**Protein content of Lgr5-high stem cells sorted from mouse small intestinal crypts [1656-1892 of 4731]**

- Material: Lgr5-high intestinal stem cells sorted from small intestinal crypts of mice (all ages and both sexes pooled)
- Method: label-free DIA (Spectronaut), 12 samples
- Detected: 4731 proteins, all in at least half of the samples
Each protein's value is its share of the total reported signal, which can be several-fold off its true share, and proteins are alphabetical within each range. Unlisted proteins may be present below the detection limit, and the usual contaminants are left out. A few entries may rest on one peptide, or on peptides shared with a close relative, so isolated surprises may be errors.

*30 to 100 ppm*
Abcb7 [Q61102]; Abcf2 [Q99LE6]; Abi1 [Q8CBW3]; Acox1 [Q9R0H0]; Adissp [Q9D1K7]; Adnp [Q9Z103]; Alox5ap [P30355]; Ap2b1 [Q9DBG3]; Apeh [Q8R146]; Arfgap3 [Q9D8S3]; Atl3 [Q91YH5]; Atp2b1 [G5E829]; B3glct [Q8BHT6]; B4galt5 [Q9JMK0]; Bccip [Q9CWI3]; Bckdha [P50136]; Blvrb [Q923D2]; Brcc3dc [Q7M757]; Bri3bp [Q8BXV2]; Camk2d [Q6PHZ2].
Camta2 [Q80Y50]; Carmil1 [Q6EDY6]; Ccdc25 [Q78PG9]; Ccdc47 [Q9D024]; Cdc40 [Q9DC48]; Cdipt [Q8VDP6]; Cers6 [Q8C172]; Cirbp [P60824]; Cisd1 [Q91WS0]; Cldn15 [Q9Z0S5]; Cnbp [P53996]; Cnot1 [Q6ZQ08]; Coasy [Q9DBL7]; Comt [O88587]; Cops2 [P61202]; Cops5 [O35864]; Cpped1 [Q8BFS6]; Cpsf1 [Q9EPU4]; Creg1 [O88668]; Csk [P41241].
Ctbp2 [P56546]; Ctps1 [P70698]; Cul1 [Q9WTX6]; Cyp3a13 [Q64464]; Ddx42 [Q810A7]; Dhrs1 [Q99L04]; Dhrs7b [Q99J47]; Dis3 [Q9CSH3]; Dnajc7 [Q9QYI3]; Dnajc9 [Q91WN1]; Dnase1 [P49183]; Dnm1l [Q8K1M6]; Dpf2 [Q61103]; Dpp4 [P28843]; Dr1 [Q91WV0]; Dtymk [P97930]; Dync1li2 [Q6PDL0]; Echdc1 [Q9D9V3]; Ecpas [Q6PDI5]; Ehd4 [Q9EQP2].
Eif5b [Q05D44]; Endog [O08600]; Enpep [P16406]; Ephx1 [Q9D379]; Eps8l3 [Q91WL0]; Etv6 [P97360]; F11r [O88792]; Fads1 [Q920L1]; Fam162a [Q9D6U8]; Fam234a [Q8C0Z1]; Fbll1 [Q80WS3]; Fdx1 [P46656]; Fip1l1 [Q9D824]; Frg1 [P97376]; Fuca1 [Q99LJ1]; Gadd45gip1 [Q9CR59]; Ghitm [Q91VC9]; Gigyf2 [Q6Y7W8]; Gipc2 [Q9Z2H7]; Golga2 [Q921M4].
Gstm5 [P48774]; Gtf2f1 [Q3THK3]; Gvin1 [Q80SU7]; H2-Ab1 [P14483]; H2-K1 [P01901]; Hgs [Q99LI8]; Hibadh [Q99L13]; Higd2a [Q9CQJ1]; Hnrnpll [Q921F4]; Hsd17b8 [P50171]; Huwe1 [Q7TMY8]; Iah1 [Q9DB29]; Igf2bp2 [Q5SF07]; Ipo4 [Q8VI75]; Ipo9 [Q91YE6]; Itsn1 [Q9Z0R4]; Jagn1 [Q5XKN4]; Klc4 [Q9DBS5]; Kpna3 [O35344]; Larp4 [Q8BWW4].
Lcp1 [Q61233]; Lgals3bp [Q07797]; Lpcat3 [Q91V01]; Lrrc40 [Q9CRC8]; Lrrc47 [Q505F5]; Lxn [P70202]; Mfap1 [Q9CQU1]; Mob2 [Q8VI63]; Mpc1 [P63030]; Mrpl13 [Q9D1P0]; Mrpl16 [Q99N93]; Mrpl19 [Q9D338]; Mrpl27 [Q99N92]; Mrpl28 [Q9D1B9]; Mrpl4 [Q9DCU6]; Mrpl44 [Q9CY73]; Mrpl45 [Q9D0Q7]; Mrps15 [Q9DC71]; Mrps23 [Q8VE22]; Mrps24 [Q9CQV5].
Mrps27 [Q8BK72]; Mrps31 [Q61733]; Mrps6 [P58064]; Mrto4 [Q9D0I8]; mt-Nd3 [P03899]; Mta3 [Q924K8]; Mtap [Q9CQ65]; Mycbp [Q9EQS3]; Naaladl1 [Q7M758]; Nadk2 [Q8C5H8]; Naprt [Q8CC86]; Nat10 [Q8K224]; Naxd [Q9CZ42]; Ncbp1 [Q3UYV9]; Ndufa12 [Q7TMF3]; Nedd4 [P46935]; Nhp2 [Q9CRB2]; Nrdc [Q8BHG1]; Nudcd2 [Q9CQ48]; Nudt5 [Q9JKX6].
Nup155 [Q99P88]; Nup50 [Q9JIH2]; Nup62 [Q63850]; Nup98 [Q6PFD9]; Odr4 [Q4PJX1]; Opa1 [P58281]; Osbp [Q3B7Z2]; Osgep [Q8BWU5]; Papss1 [Q60967]; Pawr [Q925B0]; Pds5a [Q6A026]; Pds5b [Q4VA53]; Pfdn1 [Q9CWM4]; Pgm1 [Q9D0F9]; Phactr4 [Q501J7]; Phf5a [P83870]; Pigt [Q8BXQ2]; Pisd [Q8BSF4]; Pnpo [Q91XF0]; Pnpt1 [Q8K1R3].
Polr2a [P08775]; Pon2 [Q62086]; Ppif [Q99KR7]; Ppp4r3a [Q6P2K6]; Ppp6c [Q9CQR6]; Ppp6r3 [Q922D4]; Prkaca [P05132]; Prpf31 [Q8CCF0]; Prps2 [Q9CS42]; Prpsap2 [Q8R574]; Psat1 [Q99K85]; Pus1 [Q9WU56]; Qsox1 [Q8BND5]; Qtrt2 [B8ZXI1]; Rab3a [P63011]; Rae1 [Q8C570]; Raver1 [Q9CW46]; Rcn1 [Q05186]; Rgs18 [Q99PG4]; Rnps1 [Q99M28].
Rpa3 [Q9CQ71]; Rps6ka3 [P18654]; Sap30bp [Q02614]; Sdhc [Q9CZB0]; Sec61g [P60060]; Sephs1 [Q8BH69]; Septin11 [Q8C1B7]; Sf3b5 [Q923D4]; Sh3gl1 [Q62419]; Shtn1 [Q8K2Q9]; Slc25a22 [Q9D6M3]; Slc25a24 [Q8BMD8]; Slc39a7 [Q31125]; Smarca4 [Q3TKT4]; Smarcd2 [Q99JR8]; Smc2 [Q8CG48]; Smchd1 [Q6P5D8]; Smpd3 [Q9JJY3]; Snap29 [Q9ERB0]; Snrpb2 [Q9CQI7].
Snrpc [Q62241]; Snrpf [P62307]; Snrpg [P62309]; Snx12 [O70493]; Srp54 [P14576]; Srpk1 [O70551]; Srpra [Q9DBG7]; Srsf9 [Q9D0B0]; Stoml2 [Q99JB2]; Supv3l1 [Q80YD1]; Tamm41 [Q3TUH1]; Tjp1 [P39447]; Tjp3 [Q9QXY1]; Tm9sf2 [P58021]; Tmem11 [Q8BK08]; Tmem254 [P0DN89]; Tomm20 [Q9DCC8]; Tppp3 [Q9CRB6]; Trappc3 [O55013]; Trnt1 [Q8K1J6].
Tsn [Q62348]; Tsr1 [Q5SWD9]; Twf2 [Q9Z0P5]; Uap1l1 [Q3TW96]; Ubqln1 [Q8R317]; Umps [P13439]; Usp10 [P52479]; Usp9x [P70398]; Vamp2 [P63044]; Vbp1 [P61759]; Vrk1 [Q80X41]; Wbp11 [Q923D5]; Wdr43 [Q6ZQL4]; Wdr77 [Q99J09]; Xrcc6 [P23475]; Ythdf2 [Q91YT7]; Znf326 [O88291].